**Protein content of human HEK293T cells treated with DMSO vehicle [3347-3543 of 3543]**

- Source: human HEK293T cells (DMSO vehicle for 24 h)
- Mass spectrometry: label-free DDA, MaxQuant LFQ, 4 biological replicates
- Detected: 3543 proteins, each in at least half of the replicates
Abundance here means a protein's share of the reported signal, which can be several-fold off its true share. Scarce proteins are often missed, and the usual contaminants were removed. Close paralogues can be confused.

{"Gene": "MAP2K6", "Protein name": "Dual specificity mitogen-activated protein kinase kinase 6", "Amount (ppm)": 4.4}
{"Gene": "OGFOD1", "Protein name": "Prolyl 3-hydroxylase OGFOD1", "Amount (ppm)": 4.4}
{"Gene": "CTDSPL2", "Protein name": "CTD small phosphatase-like protein 2", "Amount (ppm)": 4.4}
{"Gene": "SLC25A4", "Protein name": "ADP/ATP translocase 1", "Amount (ppm)": 4.4}
{"Gene": "ZC3HC1", "Protein name": "Zinc finger C3HC-type protein 1", "Amount (ppm)": 4.4}
{"Gene": "SRPRA", "Protein name": "Signal recognition particle receptor subunit alpha", "Amount (ppm)": 4.4}
{"Gene": "CZIB", "Protein name": "CXXC motif containing zinc binding protein", "Amount (ppm)": 4.4}
{"Gene": "EXD2", "Protein name": "Exonuclease 3'-5' domain-containing protein 2", "Amount (ppm)": 4.4}
{"Gene": "NME6", "Protein name": "Nucleoside diphosphate kinase 6", "Amount (ppm)": 4.4}
{"Gene": "COMMD6", "Protein name": "COMM domain-containing protein 6", "Amount (ppm)": 4.3}
{"Gene": "CBL", "Protein name": "E3 ubiquitin-protein ligase CBL", "Amount (ppm)": 4.3}
{"Gene": "EHBP1", "Protein name": "EH domain-binding protein 1", "Amount (ppm)": 4.3}
{"Gene": "PTBP3", "Protein name": "Polypyrimidine tract-binding protein 3", "Amount (ppm)": 4.3}
{"Gene": "TBC1D5", "Protein name": "TBC1 domain family member 5", "Amount (ppm)": 4.3}
{"Gene": "SCRN2", "Protein name": "Secernin-2", "Amount (ppm)": 4.2}
{"Gene": "TOM1L2", "Protein name": "TOM1-like protein 2", "Amount (ppm)": 4.2}
{"Gene": "ARMC8", "Protein name": "Armadillo repeat-containing protein 8", "Amount (ppm)": 4.2}
{"Gene": "OTUD7B", "Protein name": "OTU domain-containing protein 7B", "Amount (ppm)": 4.2}
{"Gene": "BRAT1", "Protein name": "Integrator complex assembly factor BRAT1", "Amount (ppm)": 4.1}
{"Gene": "ACBD6", "Protein name": "Acyl-CoA-binding domain-containing protein 6", "Amount (ppm)": 4.1}
{"Gene": "MXRA7", "Protein name": "Matrix-remodeling-associated protein 7", "Amount (ppm)": 4.1}
{"Gene": "HEATR5B", "Protein name": "HEAT repeat-containing protein 5B", "Amount (ppm)": 4.1}
{"Gene": "ANKMY2", "Protein name": "Ankyrin repeat and MYND domain-containing protein 2", "Amount (ppm)": 4.1}
{"Gene": "ATF7IP", "Protein name": "Activating transcription factor 7-interacting protein 1", "Amount (ppm)": 4}
{"Gene": "CCDC88A", "Protein name": "Girdin", "Amount (ppm)": 4}
{"Gene": "TM9SF4", "Protein name": "Transmembrane 9 superfamily member 4", "Amount (ppm)": 4}
{"Gene": "USP8", "Protein name": "Ubiquitin carboxyl-terminal hydrolase 8", "Amount (ppm)": 3.9}
{"Gene": "GIT1/GIT2", "Protein name": "ARF GTPase-activating protein GIT1", "Amount (ppm)": 3.9}
{"Gene": "AKAP13", "Protein name": "A-kinase anchor protein 13", "Amount (ppm)": 3.9}
{"Gene": "IMP4", "Protein name": "U3 small nucleolar ribonucleoprotein protein IMP4", "Amount (ppm)": 3.9}
{"Gene": "MTARC1", "Protein name": "Mitochondrial amidoxime-reducing component 1", "Amount (ppm)": 3.9}
{"Gene": "TRIM65", "Protein name": "E3 ubiquitin-protein ligase TRIM65", "Amount (ppm)": 3.9}
{"Gene": "RABGAP1", "Protein name": "Rab GTPase-activating protein 1", "Amount (ppm)": 3.9}
{"Gene": "ELMO2", "Protein name": "Engulfment and cell motility protein 2", "Amount (ppm)": 3.9}
{"Gene": "ECSIT", "Protein name": "Evolutionarily conserved signaling intermediate in Toll pathway, mitochondrial", "Amount (ppm)": 3.9}
{"Gene": "PARP2", "Protein name": "Poly [ADP-ribose] polymerase 2", "Amount (ppm)": 3.8}
{"Gene": "RAB5A", "Protein name": "Ras-related protein Rab-5A", "Amount (ppm)": 3.8}
{"Gene": "AURKB", "Protein name": "Aurora kinase B", "Amount (ppm)": 3.8}
{"Gene": "DNAJC1", "Protein name": "DnaJ homolog subfamily C member 1", "Amount (ppm)": 3.8}
{"Gene": "MORF4L1", "Protein name": "Mortality factor 4-like protein 1", "Amount (ppm)": 3.7}
{"Gene": "CAMSAP3", "Protein name": "Calmodulin-regulated spectrin-associated protein 3", "Amount (ppm)": 3.7}
{"Gene": "PRKAA2", "Protein name": "5'-AMP-activated protein kinase catalytic subunit alpha-2", "Amount (ppm)": 3.7}
{"Gene": "UBLCP1", "Protein name": "Ubiquitin-like domain-containing CTD phosphatase 1", "Amount (ppm)": 3.7}
{"Gene": "UBAC1", "Protein name": "Ubiquitin-associated domain-containing protein 1", "Amount (ppm)": 3.7}
{"Gene": "HMMR", "Protein name": "Hyaluronan mediated motility receptor", "Amount (ppm)": 3.7}
{"Gene": "NQO1", "Protein name": "NAD(P)H dehydrogenase [quinone] 1", "Amount (ppm)": 3.7}
{"Gene": "AGAP3/AGAP1", "Protein name": "Arf-GAP with GTPase, ANK repeat and PH domain-containing protein 3", "Amount (ppm)": 3.6}
{"Gene": "FOXP1", "Protein name": "Forkhead box protein P1", "Amount (ppm)": 3.6}
{"Gene": "MAP2K3", "Protein name": "Dual specificity mitogen-activated protein kinase kinase 3", "Amount (ppm)": 3.6}
{"Gene": "NUDT19", "Protein name": "Acyl-coenzyme A diphosphatase NUDT19", "Amount (ppm)": 3.6}
{"Gene": "ANKZF1", "Protein name": "tRNA endonuclease ANKZF1", "Amount (ppm)": 3.6}
{"Gene": "PDE4DIP", "Protein name": "Myomegalin", "Amount (ppm)": 3.5}
{"Gene": "GGA2", "Protein name": "ADP-ribosylation factor-binding protein GGA2", "Amount (ppm)": 3.5}
{"Gene": "PIK3R2", "Protein name": "Phosphatidylinositol 3-kinase regulatory subunit beta", "Amount (ppm)": 3.5}
{"Gene": "CENPT", "Protein name": "Centromere protein T", "Amount (ppm)": 3.5}
{"Gene": "HDDC3", "Protein name": "Guanosine-3',5'-bis(diphosphate) 3'-pyrophosphohydrolase MESH1", "Amount (ppm)": 3.5}
{"Gene": "TTC27", "Protein name": "Tetratricopeptide repeat protein 27", "Amount (ppm)": 3.5}
{"Gene": "PINX1", "Protein name": "PIN2/TERF1-interacting telomerase inhibitor 1", "Amount (ppm)": 3.4}
{"Gene": "GFER", "Protein name": "FAD-linked sulfhydryl oxidase ALR", "Amount (ppm)": 3.4}
{"Gene": "POLR1B", "Protein name": "DNA-directed RNA polymerase I subunit RPA2", "Amount (ppm)": 3.4}
{"Gene": "GSTZ1", "Protein name": "Maleylacetoacetate isomerase", "Amount (ppm)": 3.4}
{"Gene": "PTBP2", "Protein name": "Polypyrimidine tract-binding protein 2", "Amount (ppm)": 3.4}
{"Gene": "IGSF8", "Protein name": "Immunoglobulin superfamily member 8", "Amount (ppm)": 3.3}
{"Gene": "ISG20L2", "Protein name": "Interferon-stimulated 20 kDa exonuclease-like 2", "Amount (ppm)": 3.3}
{"Gene": "NUDT4B/NUDT4", "Protein name": "Diphosphoinositol polyphosphate phosphohydrolase NUDT4B", "Amount (ppm)": 3.3}
{"Gene": "ZNF143", "Protein name": "Zinc finger protein 143", "Amount (ppm)": 3.3}
{"Gene": "KNL1", "Protein name": "Outer kinetochore KNL1 complex subunit KNL1", "Amount (ppm)": 3.3}
{"Gene": "AK6", "Protein name": "Adenylate kinase isoenzyme 6", "Amount (ppm)": 3.2}
{"Gene": "ATG7", "Protein name": "Ubiquitin-like modifier-activating enzyme ATG7", "Amount (ppm)": 3.2}
{"Gene": "EXOC5", "Protein name": "Exocyst complex component 5", "Amount (ppm)": 3.2}
{"Gene": "MRPS21", "Protein name": "Small ribosomal subunit protein bS21m", "Amount (ppm)": 3.2}
{"Gene": "BSDC1", "Protein name": "BSD domain-containing protein 1", "Amount (ppm)": 3.2}
{"Gene": "DNAJC21", "Protein name": "DnaJ homolog subfamily C member 21", "Amount (ppm)": 3.1}
{"Gene": "STXBP4", "Protein name": "Syntaxin-binding protein 4", "Amount (ppm)": 3.1}
{"Gene": "CLGN", "Protein name": "Calmegin", "Amount (ppm)": 3.1}
{"Gene": "CDCA3", "Protein name": "Cell division cycle-associated protein 3", "Amount (ppm)": 3.1}
{"Gene": "MIS18A", "Protein name": "Protein Mis18-alpha", "Amount (ppm)": 3.1}
{"Gene": "NFIA", "Protein name": "Nuclear factor 1 A-type", "Amount (ppm)": 3}
{"Gene": "NSD2", "Protein name": "Histone-lysine N-methyltransferase NSD2", "Amount (ppm)": 3}
{"Gene": "TMOD1", "Protein name": "Tropomodulin-1", "Amount (ppm)": 3}
{"Gene": "ZNG1A/ZNG1B/ZNG1E/…", "Protein name": "Zinc-regulated GTPase metalloprotein activator 1A", "Amount (ppm)": 3}
{"Gene": "NUP188", "Protein name": "Nucleoporin NUP188", "Amount (ppm)": 3}
{"Gene": "GTF2B", "Protein name": "Transcription initiation factor IIB", "Amount (ppm)": 3}
{"Gene": "OPTN", "Protein name": "Optineurin", "Amount (ppm)": 3}
{"Gene": "LAMC1", "Protein name": "Laminin subunit gamma-1", "Amount (ppm)": 3}
{"Gene": "DHX40", "Protein name": "Probable ATP-dependent RNA helicase DHX40", "Amount (ppm)": 2.9}
{"Gene": "VPS18", "Protein name": "Vacuolar protein sorting-associated protein 18 homolog", "Amount (ppm)": 2.9}
{"Gene": "CEP97", "Protein name": "Centrosomal protein of 97 kDa", "Amount (ppm)": 2.9}
{"Gene": "ACSF2", "Protein name": "Medium-chain acyl-CoA ligase ACSF2, mitochondrial", "Amount (ppm)": 2.9}
{"Gene": "EXOC6", "Protein name": "Exocyst complex component 6", "Amount (ppm)": 2.9}
{"Gene": "DDX55", "Protein name": "ATP-dependent RNA helicase DDX55", "Amount (ppm)": 2.9}
{"Gene": "ARRB1", "Protein name": "Beta-arrestin-1", "Amount (ppm)": 2.8}
{"Gene": "PYGO2", "Protein name": "Pygopus homolog 2", "Amount (ppm)": 2.8}
{"Gene": "HM13", "Protein name": "Signal peptide peptidase", "Amount (ppm)": 2.8}
{"Gene": "WFS1", "Protein name": "Wolframin", "Amount (ppm)": 2.8}
{"Gene": "ARMC1", "Protein name": "Armadillo repeat-containing protein 1", "Amount (ppm)": 2.8}
{"Gene": "CBX2", "Protein name": "Chromobox protein homolog 2", "Amount (ppm)": 2.7}
{"Gene": "LRCH3", "Protein name": "DISP complex protein LRCH3", "Amount (ppm)": 2.7}
{"Gene": "COQ3", "Protein name": "Ubiquinone biosynthesis O-methyltransferase, mitochondrial", "Amount (ppm)": 2.7}
{"Gene": "INTS14", "Protein name": "Integrator complex subunit 14", "Amount (ppm)": 2.7}
{"Gene": "GPT2", "Protein name": "Alanine aminotransferase 2", "Amount (ppm)": 2.7}
{"Gene": "GTSE1", "Protein name": "G2 and S phase-expressed protein 1", "Amount (ppm)": 2.7}
{"Gene": "SLC19A1", "Protein name": "Reduced folate transporter", "Amount (ppm)": 2.7}
{"Gene": "TNPO3", "Protein name": "Transportin-3", "Amount (ppm)": 2.7}
{"Gene": "FAM168A", "Protein name": "Protein FAM168A", "Amount (ppm)": 2.6}
{"Gene": "NGLY1", "Protein name": "Peptide-N(4)-(N-acetyl-beta-glucosaminyl)asparagine amidase", "Amount (ppm)": 2.6}
{"Gene": "PDLIM3", "Protein name": "PDZ and LIM domain protein 3", "Amount (ppm)": 2.6}
{"Gene": "TMEM201", "Protein name": "Transmembrane protein 201", "Amount (ppm)": 2.6}
{"Gene": "CDKN2C", "Protein name": "Cyclin-dependent kinase 4 inhibitor C", "Amount (ppm)": 2.6}
{"Gene": "FBXO7", "Protein name": "F-box only protein 7", "Amount (ppm)": 2.6}
{"Gene": "NOTCH2", "Protein name": "Neurogenic locus notch homolog protein 2", "Amount (ppm)": 2.6}
{"Gene": "USP24", "Protein name": "Ubiquitin carboxyl-terminal hydrolase 24", "Amount (ppm)": 2.6}
{"Gene": "GSTCD", "Protein name": "Glutathione S-transferase C-terminal domain-containing protein", "Amount (ppm)": 2.6}
{"Gene": "MPRIP", "Protein name": "Myosin phosphatase Rho-interacting protein", "Amount (ppm)": 2.5}
{"Gene": "RAVER2", "Protein name": "Ribonucleoprotein PTB-binding 2", "Amount (ppm)": 2.5}
{"Gene": "ZC3H13", "Protein name": "Zinc finger CCCH domain-containing protein 13", "Amount (ppm)": 2.5}
{"Gene": "STAT5B/STAT5A", "Protein name": "Signal transducer and activator of transcription 5B", "Amount (ppm)": 2.5}
{"Gene": "RETREG3", "Protein name": "Reticulophagy regulator 3", "Amount (ppm)": 2.5}
{"Gene": "CCZ1/CCZ1B", "Protein name": "Vacuolar fusion protein CCZ1 homolog", "Amount (ppm)": 2.4}
{"Gene": "MIA2/CTAGE1", "Protein name": "Melanoma inhibitory activity protein 2", "Amount (ppm)": 2.4}
{"Gene": "ARFGEF1", "Protein name": "Brefeldin A-inhibited guanine nucleotide-exchange protein 1", "Amount (ppm)": 2.4}
{"Gene": "DMAC2", "Protein name": "Distal membrane-arm assembly complex protein 2", "Amount (ppm)": 2.4}
{"Gene": "TBC1D24", "Protein name": "TBC1 domain family member 24", "Amount (ppm)": 2.4}
{"Gene": "INTS5", "Protein name": "Integrator complex subunit 5", "Amount (ppm)": 2.4}
{"Gene": "RELCH", "Protein name": "RAB11-binding protein RELCH", "Amount (ppm)": 2.4}
{"Gene": "AKAP17A", "Protein name": "A-kinase anchor protein 17A", "Amount (ppm)": 2.4}
{"Gene": "HELZ", "Protein name": "Probable helicase with zinc finger domain", "Amount (ppm)": 2.3}
{"Gene": "CES3", "Protein name": "Carboxylesterase 3", "Amount (ppm)": 2.3}
{"Gene": "TRMT2A", "Protein name": "tRNA (uracil-5-)-methyltransferase homolog A", "Amount (ppm)": 2.3}
{"Gene": "RNF25", "Protein name": "E3 ubiquitin-protein ligase RNF25", "Amount (ppm)": 2.2}
{"Gene": "MEA1", "Protein name": "Male-enhanced antigen 1", "Amount (ppm)": 2.2}
{"Gene": "NFYA", "Protein name": "Nuclear transcription factor Y subunit alpha", "Amount (ppm)": 2.1}
{"Gene": "HSPA13", "Protein name": "Heat shock 70 kDa protein 13", "Amount (ppm)": 2.1}
{"Gene": "TIMM10B", "Protein name": "Mitochondrial import inner membrane translocase subunit Tim10 B", "Amount (ppm)": 2.1}
{"Gene": "ZNHIT6", "Protein name": "Box C/D snoRNA protein 1", "Amount (ppm)": 2.1}
{"Gene": "TSEN15", "Protein name": "tRNA-splicing endonuclease subunit Sen15", "Amount (ppm)": 2}
{"Gene": "CCNB2", "Protein name": "G2/mitotic-specific cyclin-B2", "Amount (ppm)": 2}
{"Gene": "SEC24A", "Protein name": "Protein transport protein Sec24A", "Amount (ppm)": 1.9}
{"Gene": "VPS11", "Protein name": "Vacuolar protein sorting-associated protein 11 homolog", "Amount (ppm)": 1.9}
{"Gene": "ISOC2", "Protein name": "Isochorismatase domain-containing protein 2", "Amount (ppm)": 1.9}
{"Gene": "LRIF1", "Protein name": "Ligand-dependent nuclear receptor-interacting factor 1", "Amount (ppm)": 1.9}
{"Gene": "PPM1E", "Protein name": "Protein phosphatase 1E", "Amount (ppm)": 1.9}
{"Gene": "MTMR6", "Protein name": "Phosphatidylinositol-3,5-bisphosphate 3-phosphatase MTMR6", "Amount (ppm)": 1.8}
{"Gene": "SOX4", "Protein name": "Transcription factor SOX-4", "Amount (ppm)": 1.8}
{"Gene": "STK25", "Protein name": "Serine/threonine-protein kinase 25", "Amount (ppm)": 1.8}
{"Gene": "GOLPH3", "Protein name": "Golgi phosphoprotein 3", "Amount (ppm)": 1.8}
{"Gene": "FAM91A1", "Protein name": "Protein FAM91A1", "Amount (ppm)": 1.8}
{"Gene": "PRTFDC1", "Protein name": "Phosphoribosyltransferase domain-containing protein 1", "Amount (ppm)": 1.8}
{"Gene": "DNAJC12", "Protein name": "DnaJ homolog subfamily C member 12", "Amount (ppm)": 1.7}
{"Gene": "BAK1", "Protein name": "Bcl-2 homologous antagonist/killer", "Amount (ppm)": 1.7}
{"Gene": "RECQL4", "Protein name": "ATP-dependent DNA helicase Q4", "Amount (ppm)": 1.7}
{"Gene": "KDM4B", "Protein name": "Lysine-specific demethylase 4B", "Amount (ppm)": 1.7}
{"Gene": "ARHGAP19", "Protein name": "Rho GTPase-activating protein 19", "Amount (ppm)": 1.6}
{"Gene": "MTMR14", "Protein name": "Phosphatidylinositol-3,5-bisphosphate 3-phosphatase MTMR14", "Amount (ppm)": 1.6}
{"Gene": "GOLGA7", "Protein name": "Golgin subfamily A member 7", "Amount (ppm)": 1.6}
{"Gene": "MED27", "Protein name": "Mediator of RNA polymerase II transcription subunit 27", "Amount (ppm)": 1.6}
{"Gene": "NT5DC2", "Protein name": "5'-nucleotidase domain-containing protein 2", "Amount (ppm)": 1.6}
{"Gene": "TRRAP", "Protein name": "Transformation/transcription domain-associated protein", "Amount (ppm)": 1.5}
{"Gene": "SGF29", "Protein name": "SAGA-associated factor 29", "Amount (ppm)": 1.5}
{"Gene": "SH3PXD2B", "Protein name": "SH3 and PX domain-containing protein 2B", "Amount (ppm)": 1.5}
{"Gene": "UBE2E2/UBE2E3", "Protein name": "Ubiquitin-conjugating enzyme E2 E2", "Amount (ppm)": 1.5}
{"Gene": "ARAF", "Protein name": "Serine/threonine-protein kinase A-Raf", "Amount (ppm)": 1.4}
{"Gene": "SELENOF", "Protein name": "Selenoprotein F", "Amount (ppm)": 1.4}
{"Gene": "PTPRF", "Protein name": "Receptor-type tyrosine-protein phosphatase F", "Amount (ppm)": 1.4}
{"Gene": "NAF1", "Protein name": "H/ACA ribonucleoprotein complex non-core subunit NAF1", "Amount (ppm)": 1.4}
{"Gene": "MICU1", "Protein name": "Calcium uptake protein 1, mitochondrial", "Amount (ppm)": 1.4}
{"Gene": "ALAD", "Protein name": "Delta-aminolevulinic acid dehydratase", "Amount (ppm)": 1.4}
{"Gene": "AFG2B", "Protein name": "ATPase family gene 2 protein homolog B", "Amount (ppm)": 1.4}
{"Gene": "LIN9", "Protein name": "Protein lin-9 homolog", "Amount (ppm)": 1.3}
{"Gene": "TAF6L", "Protein name": "TAF6-like RNA polymerase II p300/CBP-associated factor-associated factor 65 kDa subunit 6L", "Amount (ppm)": 1.3}
{"Gene": "CHAMP1", "Protein name": "Chromosome alignment-maintaining phosphoprotein 1", "Amount (ppm)": 1.3}
{"Gene": "DNM3", "Protein name": "Dynamin-3", "Amount (ppm)": 1.3}
{"Gene": "RPIA", "Protein name": "Ribose-5-phosphate isomerase", "Amount (ppm)": 1.3}
{"Gene": "ELP4", "Protein name": "Elongator complex protein 4", "Amount (ppm)": 1.3}
{"Gene": "UBR2", "Protein name": "E3 ubiquitin-protein ligase UBR2", "Amount (ppm)": 1.2}
{"Gene": "ANAPC16", "Protein name": "Anaphase-promoting complex subunit 16", "Amount (ppm)": 1.2}
{"Gene": "RPP25L", "Protein name": "Ribonuclease P protein subunit p25-like protein", "Amount (ppm)": 1.2}
{"Gene": "SDAD1", "Protein name": "Protein SDA1 homolog", "Amount (ppm)": 1.2}
{"Gene": "INTS4", "Protein name": "Integrator complex subunit 4", "Amount (ppm)": 1.2}
{"Gene": "ATP5F1E/ATP5F1EP2", "Protein name": "ATP synthase F(1) complex subunit epsilon, mitochondrial", "Amount (ppm)": 1.2}
{"Gene": "SMAD3/SMAD9", "Protein name": "Mothers against decapentaplegic homolog 3", "Amount (ppm)": 1.1}
{"Gene": "VPS51", "Protein name": "Vacuolar protein sorting-associated protein 51 homolog", "Amount (ppm)": 1.1}
{"Gene": "POLRMT", "Protein name": "DNA-directed RNA polymerase, mitochondrial", "Amount (ppm)": 1.1}
{"Gene": "C1orf50", "Protein name": "Uncharacterized protein C1orf50", "Amount (ppm)": 1.1}
{"Gene": "RWDD4", "Protein name": "RWD domain-containing protein 4", "Amount (ppm)": 1.1}
{"Gene": "RMC1", "Protein name": "Regulator of MON1-CCZ1 complex", "Amount (ppm)": 1.1}
{"Gene": "L3HYPDH", "Protein name": "Trans-3-hydroxy-L-proline dehydratase", "Amount (ppm)": 1.1}
{"Gene": "ZZEF1", "Protein name": "Zinc finger ZZ-type and EF-hand domain-containing protein 1", "Amount (ppm)": 1.1}
{"Gene": "COQ8A", "Protein name": "Atypical kinase COQ8A, mitochondrial", "Amount (ppm)": 1}
{"Gene": "ZBTB33", "Protein name": "Transcriptional regulator Kaiso", "Amount (ppm)": 0.83}
{"Gene": "EZH2", "Protein name": "Histone-lysine N-methyltransferase EZH2", "Amount (ppm)": 0.82}
{"Gene": "CAND2", "Protein name": "Cullin-associated NEDD8-dissociated protein 2", "Amount (ppm)": 0.81}
{"Gene": "KDM4A", "Protein name": "Lysine-specific demethylase 4A", "Amount (ppm)": 0.7}
{"Gene": "RALGAPB", "Protein name": "Ral GTPase-activating protein subunit beta", "Amount (ppm)": 0.69}
{"Gene": "HAUS3", "Protein name": "HAUS augmin-like complex subunit 3", "Amount (ppm)": 0.65}
{"Gene": "MTCH1", "Protein name": "Mitochondrial carrier homolog 1", "Amount (ppm)": 0.61}
{"Gene": "HTT", "Protein name": "Huntingtin", "Amount (ppm)": 0.57}